Anionic metabolites in wild-type C57BL/6N mouse liver (CE-MS, negative ion mode)

Saline-perfused livers from young wild-type C57BL/6N mice were extracted for water-soluble metabolites. The extracts were analysed by capillary electrophoresis–mass spectrometry in negative ion mode, which picks up organic acids, sugar phosphates, nucleotides and cofactors. These mice serve as controls in a study of choline supply for hepatic methyl metabolism.

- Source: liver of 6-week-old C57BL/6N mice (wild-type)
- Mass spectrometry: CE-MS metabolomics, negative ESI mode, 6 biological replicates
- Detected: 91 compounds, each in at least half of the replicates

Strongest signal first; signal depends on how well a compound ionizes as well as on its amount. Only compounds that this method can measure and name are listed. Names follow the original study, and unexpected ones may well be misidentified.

- Lactic acid
- AMP
- Glycerol 3-phosphate
- ADP
- ATP
- Succinic acid
- Ascorbic acid
- UDP-glucose or UDP-galactose
- Malic acid
- NAD+
- Gluconic acid
- Glucose 6-phosphate
- Taurocholic acid
- UDP-N-acetylgalactosamine or UDP-N-acetylglucosamine
- UMP
- CoA
- GMP
- IMP
- Ribulose 5-phosphate
- Phosphoethanolamine
- Fumaric acid
- NADP+
- Fructose 6-phosphate
- Citric acid
- ADP-ribose
- 3-Hydroxybutyric acid
- Glucose 1-phosphate
- Pyruvic acid
- GDP
- UDP
- Sedoheptulose 7-phosphate
- N-Acetylglutamic acid
- Acetyl-CoA
- UTP
- GTP
- Glucuronic acid
- Dihydroxyacetone phosphate
- 6-Phosphogluconic acid
- Xanthine
- 2,3-Bisphosphoglyceric acid
- CMP
- Adenylosuccinic acid
- FAD
- N-Glycolylneuraminic acid
- GDP-glucose
- 2-Hydroxybutyric acid
- N-Acetylglutamine
- UDP-glucuronic acid
- 2-Hydroxyglutaric acid
- Ribose 5-phosphate
- NADPH
- CDP-choline
- Threonic acid
- 5-Oxoproline
- NADH
- ADP-glucose or GDP-fucose
- Lauric acid
- Fructose 1,6-bisphosphate
- Inositol 1-phosphate or Inositol 3-phosphate
- Isethionic acid
- Isobutyryl-CoA
- Xanthosine
- 3'-Dephospho-CoA
- Thiamine pyrophosphate
- Hippuric acid
- myo-Inositol 2-phosphate
- Cholic acid
- Galacturonic acid
- Pantothenic acid
- 3-Ureidopropionic acid
- N-Acetylneuraminic acid
- 3-Phosphoglyceric acid
- N-Acetylglucosamine 1-phosphate
- 4-Acetamidobutanoic acid
- Nonanoic acid
- Propionyl-CoA
- 3-Phenylpropionic acid
- CDP
- Allantoic acid
- N-Acetylglucosamine 6-phosphate
- CMP-N-acetylneuraminic acid
- Isovalerylalanine
- Indoxyl sulfate
- dTDP-glucose
- N-Acetylasparagine
- Hexanoic acid
- PRPP
- Phosphocreatine
- N-Acetylalanine
- CTP
- Uric acid

Lactate leads the list, and adenine nucleotides and glycerol 3-phosphate follow. Glycolytic and pentose-phosphate intermediates, TCA-cycle acids and the UDP-sugars used for glycogen synthesis and glucuronidation are prominent, as expected for liver. Taurocholic acid, the main conjugated bile acid in mice, is among the more abundant anions.